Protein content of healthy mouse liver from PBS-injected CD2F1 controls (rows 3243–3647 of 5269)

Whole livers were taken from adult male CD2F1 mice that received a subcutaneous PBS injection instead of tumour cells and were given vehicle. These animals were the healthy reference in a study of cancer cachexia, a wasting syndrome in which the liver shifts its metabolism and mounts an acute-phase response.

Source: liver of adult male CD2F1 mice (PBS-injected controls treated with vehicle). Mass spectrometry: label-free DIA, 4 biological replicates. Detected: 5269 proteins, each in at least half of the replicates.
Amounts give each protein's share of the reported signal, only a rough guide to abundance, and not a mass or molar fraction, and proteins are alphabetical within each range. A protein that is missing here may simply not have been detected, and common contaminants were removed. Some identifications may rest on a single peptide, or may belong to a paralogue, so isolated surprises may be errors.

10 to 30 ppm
gene_name,name
Abca9,ATP-binding cassette sub-family A member 9
Abcd4,Lysosomal cobalamin transporter ABCD4
Abi1,Abl interactor 1
Ablim1,Actin-binding LIM protein 1
Accs,1-aminocyclopropane-1-carboxylate synthase-like protein 1
Acsl4,Long-chain-fatty-acid--CoA ligase 4
Acsm2,"Acyl-coenzyme A synthetase ACSM2, mitochondrial"
Actl6a,Actin-like protein 6A
Adap2,Arf-GAP with dual PH domain-containing protein 2
Afg1l,AFG1-like ATPase
Aga,N(4)-(beta-N-acetylglucosaminyl)-L-asparaginase
Akt2,RAC-beta serine/threonine-protein kinase
Alg8,"Dolichyl pyrophosphate Glc1Man9GlcNAc2 alpha-1,3-glucosyltransferase"
Ankle2,Ankyrin repeat and LEM domain-containing protein 2
Apip,Methylthioribulose-1-phosphate dehydratase
Apod,Apolipoprotein D
Arfgap1,ADP-ribosylation factor GTPase-activating protein 1
Arfgap3,ADP-ribosylation factor GTPase-activating protein 3
Arfgef1,Brefeldin A-inhibited guanine nucleotide-exchange protein 1
Arhgap1,Rho GTPase-activating protein 1
Arih1,E3 ubiquitin-protein ligase ARIH1
Arl6ip5,PRA1 family protein 3
Arsa,Arylsulfatase A
Ascc2,Activating signal cointegrator 1 complex subunit 2
Atg5,Autophagy protein 5
Atp2b1,Plasma membrane calcium-transporting ATPase 1
Atp6v1d,V-type proton ATPase subunit D
Bag4,BAG family molecular chaperone regulator 4
Bcl2l1,Bcl-2-like protein 1
Bin1,Myc box-dependent-interacting protein 1
Birc6,Dual E2 ubiquitin-conjugating enzyme/E3 ubiquitin-protein ligase BIRC6
Borcs5,BLOC-1-related complex subunit 5
Brf2,Transcription factor IIIB 50 kDa subunit
Brix1,Ribosome biogenesis protein BRX1 homolog
Brox,BRO1 domain-containing protein BROX
C2cd2l,Phospholipid transfer protein C2CD2L
Ca5b,"Carbonic anhydrase 5B, mitochondrial"
Camk2g,Calcium/calmodulin-dependent protein kinase type II subunit gamma
Capg,Macrophage-capping protein
Cavin1,Caveolae-associated protein 1
Cbx5,Chromobox protein homolog 5
Ccdc124,Coiled-coil domain-containing protein 124
Ccdc134,Coiled-coil domain-containing protein 134
Ccdc25,Coiled-coil domain-containing protein 25
Cd1d1,Antigen-presenting glycoprotein CD1d1
Cd36,Platelet glycoprotein 4
Cda,Cytidine deaminase
Cdc123,Translation initiation factor eIF2 assembly protein
Cdk5,Cyclin-dependent kinase 5
Cdkn1b,Cyclin-dependent kinase inhibitor 1B
Ceacam18,Cell adhesion molecule CEACAM18
Cept1,Choline/ethanolaminephosphotransferase 1
Cgnl1,Cingulin-like protein 1
Chmp1a,Charged multivesicular body protein 1a
Chmp3,Charged multivesicular body protein 3
Chtop,Chromatin target of PRMT1 protein
Ciao2a,Cytosolic iron-sulfur assembly component 2A
Clasp1,CLIP-associating protein 1
Clec3b,Tetranectin
Clic5,Chloride intracellular channel protein 5
Clns1a,Methylosome subunit pICln
Cmtm4,CKLF-like MARVEL transmembrane domain-containing protein 4
Cnpy3,Protein canopy homolog 3
Commd10,COMM domain-containing protein 10
Commd6,COMM domain-containing protein 6
Commd9,COMM domain-containing protein 9
Coq4,"Ubiquinone biosynthesis protein COQ4 homolog, mitochondrial"
Coq8b,"Atypical kinase COQ8B, mitochondrial"
Cox7a2l,"Cytochrome c oxidase subunit 7A2-like, mitochondrial"
Cpn1,Carboxypeptidase N catalytic chain
Cpsf2,Cleavage and polyadenylation specificity factor subunit 2
Cradd,Death domain-containing protein CRADD
Crip1,Cysteine-rich protein 1
Crnkl1,Crooked neck-like protein 1
Ctcf,Transcriptional repressor CTCF
Ctdsp1,Carboxy-terminal domain RNA polymerase II polypeptide A small phosphatase 1
Cul4b,Cullin-4B
Cyp20a1,Cytochrome P450 20A1
Dag1,Dystroglycan 1
Dctn3,Dynactin subunit 3
Dcun1d1,DCN1-like protein 1
Ddx39a,ATP-dependent RNA helicase DDX39A
Dhdds,Dehydrodolichyl diphosphate synthase complex subunit Dhdds
Diablo,Diablo IAP-binding mitochondrial protein
Diaph2,Protein diaphanous homolog 2
Dipk2a,Divergent protein kinase domain 2A
Dis3l2,DIS3-like exonuclease 2
Dlgap4,Disks large-associated protein 4
Dnajb1,DnaJ homolog subfamily B member 1
Dnajc7,DnaJ homolog subfamily C member 7
Dpp9,Dipeptidyl peptidase 9
Dtd1,D-aminoacyl-tRNA deacylase 1
Ears2,"Nondiscriminating glutamyl-tRNA synthetase EARS2, mitochondrial"
Ehd2,EH domain-containing protein 2
Ehd4,EH domain-containing protein 4
Eif2ak2,"Interferon-induced, double-stranded RNA-activated protein kinase"
Eif4ebp2,Eukaryotic translation initiation factor 4E-binding protein 2
Elp1,Elongator complex protein 1
Eny2,Transcription and mRNA export factor ENY2
Erlin1,Erlin-1
Exoc3,Exocyst complex component 3
Exoc4,Exocyst complex component 4
Exoc7,Exocyst complex component 7
Exosc8,Exosome complex component RRP43
F10,Coagulation factor X
Fadd,FAS-associated death domain protein
Fam107b,Protein FAM107B
Fam114a1,Protein Noxp20
Fars2,"Phenylalanine--tRNA ligase, mitochondrial"
Fetub,Fetuin-B
Fgf1,Fibroblast growth factor 1
Fn3k,Fructosamine-3-kinase
Fn3krp,Ketosamine-3-kinase
Fnbp1l,Formin-binding protein 1-like
Fnta,Protein farnesyltransferase/geranylgeranyltransferase type-1 subunit alpha
Frmd8,FERM domain-containing protein 8
Fscn1,Fascin
Ftsj3,pre-rRNA 2'-O-ribose RNA methyltransferase FTSJ3
Gapdhs,"Glyceraldehyde-3-phosphate dehydrogenase, testis-specific"
Gatd1,Glutamine amidotransferase-like class 1 domain-containing protein 1
Gcc1,GRIP and coiled-coil domain-containing protein 1
Gde1,Glycerophosphodiester phosphodiesterase 1
Gga1,ADP-ribosylation factor-binding protein GGA1
Ggct,Gamma-glutamylcyclotransferase
Gigyf2,GRB10-interacting GYF protein 2
Glmp,Glycosylated lysosomal membrane protein
Gmpr2,GMP reductase 2
Golim4,Golgi integral membrane protein 4
Gopc,Golgi-associated PDZ and coiled-coil motif-containing protein
Gosr2,Golgi SNAP receptor complex member 2
Gpat4,Glycerol-3-phosphate acyltransferase 4
Gripap1,GRIP1-associated protein 1
Grm6,Metabotropic glutamate receptor 6
Grsf1,G-rich sequence factor 1
Grwd1,Glutamate-rich WD repeat-containing protein 1
Gtf3c4,General transcription factor 3C polypeptide 4
Gypc,Glycophorin-C
H2-D1,"H-2 class I histocompatibility antigen, D-D alpha chain"
Habp4,Intracellular hyaluronan-binding protein 4
Hars2,"Histidine--tRNA ligase, mitochondrial"
Hax1,HCLS1-associated protein X-1
Hcls1,Hematopoietic lineage cell-specific protein
Hdgfl2,Hepatoma-derived growth factor-related protein 2
Heatr3,HEAT repeat-containing protein 3
Helb,DNA helicase B
Higd1a,"HIG1 domain family member 1A, mitochondrial"
Hmgb2,High mobility group protein B2
Hmox1,Heme oxygenase 1
Hook3,Protein Hook homolog 3
Hpcal1,Hippocalcin-like protein 1
Hspa14,Heat shock 70 kDa protein 14
Hypk,Huntingtin-interacting protein K
Idnk,Probable gluconokinase
Ifih1,Interferon-induced helicase C domain-containing protein 1
Igfals,Insulin-like growth factor-binding protein complex acid labile subunit
Jpt2,Jupiter microtubule associated homolog 2
Kank2,KN motif and ankyrin repeat domain-containing protein 2
Kctd12,BTB/POZ domain-containing protein KCTD12
Khdrbs3,"KH domain-containing, RNA-binding, signal transduction-associated protein 3"
Kif1b,Kinesin-like protein KIF1B
Klhl25,Kelch-like protein 25
Kpna2,Importin subunit alpha-1
Kpna6,Importin subunit alpha-7
Kras,GTPase KRas
Lamtor3,Ragulator complex protein LAMTOR3
Letmd1,LETM1 domain-containing protein 1
Lin7c,Protein lin-7 homolog C
Lman2l,VIP36-like protein
Lnpep,Leucyl-cystinyl aminopeptidase
Lnpk,Endoplasmic reticulum junction formation protein lunapark
Lsm4,U6 snRNA-associated Sm-like protein LSm4
Lsm7,U6 snRNA-associated Sm-like protein LSm7
Ltf,Lactotransferrin
Luc7l,Putative RNA-binding protein Luc7-like 1
Lyrm7,Complex III assembly factor LYRM7
Lyz2,Lysozyme C-2
Magi1,"Membrane-associated guanylate kinase, WW and PDZ domain-containing protein 1"
Mbd2,Methyl-CpG-binding domain protein 2
Mboat7,Membrane-bound acylglycerophosphatidylinositol O-acyltransferase MBOAT7
Mecp2,Methyl-CpG-binding protein 2
Metap1d,"Methionine aminopeptidase 1D, mitochondrial"
Mfsd3,Major facilitator superfamily domain-containing protein 3
Mindy3,Ubiquitin carboxyl-terminal hydrolase MINDY-3
Mlxipl,Carbohydrate-responsive element-binding protein
Mob4,MOB-like protein phocein
Mon2,Protein MON2 homolog
Mospd2,Motile sperm domain-containing protein 2
Mrpl27,Large ribosomal subunit protein bL27m
Mrpl30,Large ribosomal subunit protein uL30m
Mrpl32,Large ribosomal subunit protein bL32m
Mrpl52,Large ribosomal subunit protein mL52
Mrpl55,Large ribosomal subunit protein mL55
Mrps10,Small ribosomal subunit protein uS10m
Mrtfb,Myocardin-related transcription factor B
Msi2,RNA-binding protein Musashi homolog 2
Mtatp6,ATP synthase F(0) complex subunit a
Mtres1,Mitochondrial transcription rescue factor 1
Mtrfr,Mitochondrial translation release factor in rescue
Myef2,Myelin expression factor 2
Naa10,N-alpha-acetyltransferase 10
Naa50,N-alpha-acetyltransferase 50
Ncbp2,Nuclear cap-binding protein subunit 2
Nfix,Nuclear factor 1 X-type
Niban1,Protein Niban 1
Niban2,Protein Niban 2
Nif3l1,NIF3-like protein 1
Ninj1,Ninjurin-1
Nmnat3,Nicotinamide/nicotinic acid mononucleotide adenylyltransferase 3
Nop10,H/ACA ribonucleoprotein complex subunit 3
Npl,N-acetylneuraminate lyase
Npm3,Nucleoplasmin-3
Nucb2,Nucleobindin-2
Nudcd1,NudC domain-containing protein 1
Nup107,Nuclear pore complex protein Nup107
Nup133,Nuclear pore complex protein Nup133
Nup155,Nuclear pore complex protein Nup155
Nup50,Nuclear pore complex protein Nup50
Nup62,Nuclear pore glycoprotein p62
Nvl,Nuclear valosin-containing protein-like
Ogfod3,2-oxoglutarate and iron-dependent oxygenase domain-containing protein 3
Ormdl2,ORM1-like protein 2
Os9,Protein OS-9
Otud6b,Deubiquitinase OTUD6B
Ovca2,Esterase OVCA2
Oxct1,"Succinyl-CoA:3-ketoacid coenzyme A transferase 1, mitochondrial"
P01843,Ig lambda-1 chain C region
Paf1,RNA polymerase II-associated factor 1 homolog
Pafah1b3,Platelet-activating factor acetylhydrolase IB subunit alpha1
Papss1,Bifunctional 3'-phosphoadenosine 5'-phosphosulfate synthase 1
Paqr9,Membrane progesterone receptor epsilon
Pard3,Partitioning defective 3 homolog
Paxx,Protein PAXX
Pde4dip,Myomegalin
Pes1,Pescadillo homolog
Pgap1,GPI inositol-deacylase
Phf5a,PHD finger-like domain-containing protein 5A
Phka2,"Phosphorylase b kinase regulatory subunit alpha, liver isoform"
Phkg2,"Phosphorylase b kinase gamma catalytic chain, liver/testis isoform"
Phlda1,Pleckstrin homology-like domain family A member 1
Pi4k2a,Phosphatidylinositol 4-kinase type 2-alpha
Pid1,"PTB-containing, cubilin and LRP1-interacting protein"
Pik3ca,"Phosphatidylinositol 4,5-bisphosphate 3-kinase catalytic subunit alpha isoform"
Pkn2,Serine/threonine-protein kinase N2
Pld3,5'-3' exonuclease PLD3
Plrg1,Pleiotropic regulator 1
Plvap,Plasmalemma vesicle-associated protein
Pml,Protein PML
Pnpla8,Calcium-independent phospholipase A2-gamma
Ppfibp1,Liprin-beta-1
Ppie,Peptidyl-prolyl cis-trans isomerase E
Ppig,Peptidyl-prolyl cis-trans isomerase G
Ppil1,Peptidyl-prolyl cis-trans isomerase-like 1
Ppip5k2,Inositol hexakisphosphate and diphosphoinositol-pentakisphosphate kinase 2
Ppp1cc,Serine/threonine-protein phosphatase PP1-gamma catalytic subunit
Ppp1r12a,Protein phosphatase 1 regulatory subunit 12A
Ppp1r14a,Protein phosphatase 1 regulatory subunit 14A
Ppp1r21,Protein phosphatase 1 regulatory subunit 21
Ppp2r1b,Serine/threonine-protein phosphatase 2A 65 kDa regulatory subunit A beta isoform
Ppp3ca,Protein phosphatase 3 catalytic subunit alpha
Ppp3r1,Calcineurin subunit B type 1
Ppp4r3a,Serine/threonine-protein phosphatase 4 regulatory subunit 3A
Ppp6c,Serine/threonine-protein phosphatase 6 catalytic subunit
Pqbp1,Polyglutamine-binding protein 1
Praf2,PRA1 family protein 2
Prcp,Lysosomal Pro-X carboxypeptidase
Prox1,Prospero homeobox protein 1
Prp4k,Serine/threonine-protein kinase PRP4 homolog
Psen1,Presenilin-1
Pspc1,Paraspeckle component 1
Ptgs1,Prostaglandin G/H synthase 1
Ptpn9,Tyrosine-protein phosphatase non-receptor type 9
Pum2,Pumilio homolog 2
Q9CYI0,Protein Njmu-R1
Rab17,Ras-related protein Rab-17
Rab32,Ras-related protein Rab-32
Rab4a,Ras-related protein Rab-4A
Rab5if,GEL complex subunit OPTI
Rabif,Guanine nucleotide exchange factor MSS4
Rabl3,Rab-like protein 3
Rad51d,DNA repair protein RAD51 homolog 4
Rae1,mRNA export factor
Rbm12,RNA-binding protein 12
Rbm22,Pre-mRNA-splicing factor RBM22
Rbms1,"RNA-binding motif, single-stranded-interacting protein 1"
Rdh13,Retinol dehydrogenase 13
Rfk,Riboflavin kinase
Rigi,Antiviral innate immune response receptor RIG-I
Rock1,Rho-associated protein kinase 1
Rps6ka1,Ribosomal protein S6 kinase alpha-1
Rras2,Ras-related protein R-Ras2
RtcA,RNA 3'-terminal phosphate cyclase
Rufy3,Protein RUFY3
Rusf1,RUS family member 1
Sars2,"Serine--tRNA ligase, mitochondrial"
Sart1,U4/U6.U5 tri-snRNP-associated protein 1
Saysd1,SAYSvFN domain-containing protein 1
Sco1,"Protein SCO1 homolog, mitochondrial"
Scrib,Protein scribble homolog
Sdc4,Syndecan-4
Selenos,Selenoprotein S
Septin4,Septin-4
Serpina10,Protein Z-dependent protease inhibitor
Serpind1,Heparin cofactor 2
Sf3b4,Splicing factor 3B subunit 4
Sgpp1,Sphingosine-1-phosphate phosphatase 1
Sh2b1,SH2B adapter protein 1
Sh3bgrl3,SH3 domain-binding glutamic acid-rich-like protein 3
Shoc2,Leucine-rich repeat protein SHOC-2
Sidt2,SID1 transmembrane family member 2
Sil1,Nucleotide exchange factor SIL1
Slc16a2,Monocarboxylate transporter 8
Slc17a2,Sodium-dependent phosphate transport protein 3
Slc1a2,Excitatory amino acid transporter 2
Slc25a46,Mitochondrial outer membrane protein SLC25A46
Slc35a3,UDP-N-acetylglucosamine transporter
Slc35b2,Adenosine 3'-phospho 5'-phosphosulfate transporter 1
Slc35c1,GDP-fucose transporter 1
Slc66a2,Solute carrier family 66 member 2
Smarca2,SWI/SNF-related matrix-associated actin-dependent regulator of chromatin subfamily A member 2
Smarca5,SWI/SNF-related matrix-associated actin-dependent regulator of chromatin subfamily A member 5
Smarcb1,SWI/SNF-related matrix-associated actin-dependent regulator of chromatin subfamily B member 1
Smim15,Small integral membrane protein 15
Smpd2,Sphingomyelin phosphodiesterase 2
Smpdl3a,Cyclic GMP-AMP phosphodiesterase SMPDL3A
Smug1,Single-strand selective monofunctional uracil DNA glycosylase
Snrpb2,U2 small nuclear ribonucleoprotein B''
Snrpf,Small nuclear ribonucleoprotein F
Snx27,Sorting nexin-27
Sorbs3,Vinexin
Spast,Spastin
Spns1,Protein spinster homolog 1
Spryd7,SPRY domain-containing protein 7
St3gal1,"CMP-N-acetylneuraminate-beta-galactosamide-alpha-2,3-sialyltransferase 1"
St3gal4,"CMP-N-acetylneuraminate-beta-galactosamide-alpha-2,3-sialyltransferase 4"
Stam2,Signal transducing adapter molecule 2
Stambp,STAM-binding protein
Stk26,Serine/threonine-protein kinase 26
Strn3,Striatin-3
Stx17,Syntaxin-17
Stx8,Syntaxin-8
Supt4h1a/Supt4h1b,Transcription elongation factor SPT4-A
Susd2,Sushi domain-containing protein 2
Sypl1,Synaptophysin-like protein 1
Tango2,Transport and Golgi organization 2 homolog
Tap1,Antigen peptide transporter 1
Tapt1,Transmembrane anterior posterior transformation protein 1
Tbc1d17,TBC1 domain family member 17
Tbc1d23,TBC1 domain family member 23
Tbcc,Tubulin-specific chaperone C
Tbcd,Tubulin-specific chaperone D
Thoc6,THO complex subunit 6 homolog
Timm10b,Mitochondrial import inner membrane translocase subunit Tim10 B
Timm17b,Mitochondrial import inner membrane translocase subunit Tim17-B
Timm29,Mitochondrial import inner membrane translocase subunit Tim29
Tlcd2,TLC domain-containing protein 2
Tlr13,Toll-like receptor 13
Tma7,Translation machinery-associated protein 7
Tmem147,BOS complex subunit TMEM147
Tmem168,Transmembrane protein 168
Tmlhe,"Trimethyllysine dioxygenase, mitochondrial"
Tmtc3,Protein O-mannosyl-transferase TMTC3
Tmx4,Thioredoxin-related transmembrane protein 4
Tomm34,Mitochondrial import receptor subunit TOM34
Tomm5,Mitochondrial import receptor subunit TOM5 homolog
Top1mt,"DNA topoisomerase I, mitochondrial"
Tor1a,Torsin-1A
Tra2a,Transformer-2 protein homolog alpha
Tradd,Tumor necrosis factor receptor type 1-associated DEATH domain protein
Trappc11,Trafficking protein particle complex subunit 11
Trappc12,Trafficking protein particle complex subunit 12
Trappc4,Trafficking protein particle complex subunit 4
Trappc5,Trafficking protein particle complex subunit 5
Trim14,Tripartite motif-containing protein 14
Triobp,TRIO and F-actin-binding protein
Trmt1,tRNA (guanine(26)-N(2))-dimethyltransferase
Trmu,Mitochondrial tRNA-specific 2-thiouridylase 1
Trnt1,"CCA tRNA nucleotidyltransferase 1, mitochondrial"
Tspan4,Tetraspanin-4
Tspan9,Tetraspanin-9
Ttc32,Tetratricopeptide repeat protein 32
Ttpal,Alpha-tocopherol transfer protein-like
Tubg1,Tubulin gamma-1 chain
Tysnd1,Peroxisomal leader peptide-processing protease
Ube2b,Ubiquitin-conjugating enzyme E2 B
Ube2h,Ubiquitin-conjugating enzyme E2 H
Ube2v2,Ubiquitin-conjugating enzyme E2 variant 2
Ubxn6,UBX domain-containing protein 6
Unc45a,Protein unc-45 homolog A
Upf2,Regulator of nonsense transcripts 2
Uprt,Uracil phosphoribosyltransferase homolog
Usp16,Ubiquitin carboxyl-terminal hydrolase 16
Vamp3,Vesicle-associated membrane protein 3
Vma22,Vacuolar ATPase assembly protein VMA22
Vps51,Vacuolar protein sorting-associated protein 51 homolog
Wasl,Actin nucleation-promoting factor WASL
Xpot,Exportin-T
Xrcc5,X-ray repair cross-complementing protein 5
Yap1,Transcriptional coactivator YAP1
Yipf3,Protein YIPF3
Zc3h18,Zinc finger CCCH domain-containing protein 18
Zc3h4,Zinc finger CCCH domain-containing protein 4
Zfpl1,Zinc finger protein-like 1
Znf706,Zinc finger protein 706
Zng1,Zinc-regulated GTPase metalloprotein activator 1
Zpr1,Zinc finger protein ZPR1